**Escherichia coli yjjV (Uncharacterized metal-dependent hydrolase YjjV)**

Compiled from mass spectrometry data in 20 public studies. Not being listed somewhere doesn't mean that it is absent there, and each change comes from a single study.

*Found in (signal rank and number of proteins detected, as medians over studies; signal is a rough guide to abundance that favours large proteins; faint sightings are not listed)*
cultured cells  no. 1100 of 2300 (13 studies, middle half 930 to 1400)
cultured cells (Escherichia coli with Escherichia phage hildybeyeler)  no. 1600 of 2400 (1 study)
biofilm  no. 1800 of 2500 (1 study)

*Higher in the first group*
Escherichia coli K-12 DH5α cells grown in M9LB medium; early stationary phase vs exponential phase: 1.9-fold (n=3)
OOPS interphase (protein-RNA adducts) from UV-cross-linked Escherichia coli K-12 DH5α cells grown in M9LB medium; early stationary phase vs exponential phase: 2.4-fold (n=3)
Escherichia coli ATCC 25922 grown to early stationary phase in Mueller-Hinton broth; nitroxoline-resistant mutant M1 vs wild type: 2.5-fold (n=4)
Escherichia coli ATCC 25922 grown to early stationary phase in Mueller-Hinton broth; nitroxoline-resistant mutant M7 vs wild type: 1.5-fold (n=4)
Escherichia coli K-12 MG1655 cultures; lon E240K suppressor vs rnpA49 parent, both at 30 C: 2.4-fold (n=2)
Escherichia coli K-12 MG1655 cultures; lon E240K suppressor vs rnpA49 parent, both at 40 C: 2.3-fold (n=2)

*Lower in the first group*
Escherichia coli K-12 cells; editing-deficient IleRS vs wild-type IleRS, both with clpB deletion and valine added: 2.4-fold (n=4)
Escherichia coli K-12 cells; editing-deficient IleRS vs wild-type IleRS, both with clpB deletion and norvaline added: 1.5-fold (n=4)
Escherichia coli K-12 cells; valine added vs no addition, editing-deficient IleRS: 1.6-fold (n=4)
Escherichia coli K-12 cells; norvaline added vs no addition, editing-deficient IleRS: 1.6-fold (n=4)
Escherichia coli K-12 MG1655 cells grown in MOPS glucose minimal medium; aerobic vs anaerobic growth, wild type: 2.1-fold (n=3)
Escherichia coli K-12 MG1655 cells grown in Gutnick minimal medium and nitrogen-starved for 24 h; hfq deletion vs wild type: 1.5-fold (n=3)
engineered formatotrophic Escherichia coli K4 strains carrying the mevalonate pathway plasmid; K4M* strain vs K4e parental strain, during mevalonate production: quantified only in K4e parent (n=4)
engineered formatotrophic Escherichia coli K4 strains; K4M* strain vs K4e parental strain: 2.3-fold (n=3)
engineered formatotrophic Escherichia coli K4 strains; evolved K4Me1 vs K4e parental strain: 16-fold (n=3)
engineered formatotrophic Escherichia coli K4 strains; evolved K4Me2 vs K4e parental strain: 7.9-fold (n=3)
Escherichia coli cells grown in M9 minimal medium; glucose plus casamino acids vs glucose only, strain LY177: 1.6-fold (n=3)